Churc1 (Protein Churchill), Rattus norvegicus

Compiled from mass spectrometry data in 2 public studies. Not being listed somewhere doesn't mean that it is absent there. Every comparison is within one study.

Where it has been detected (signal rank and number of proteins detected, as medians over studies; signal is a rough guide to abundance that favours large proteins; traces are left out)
heart primordium; no. 3700 of 7200 (1 study)
INS-1E cells; no. 5300 of 10000 (1 study)
primitive heart tube; no. 4700 of 7100 (1 study)

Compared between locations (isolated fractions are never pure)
membrane fraction vs total lysate — Rattus norvegicus INS-1E cells — quantified only in total (n=3)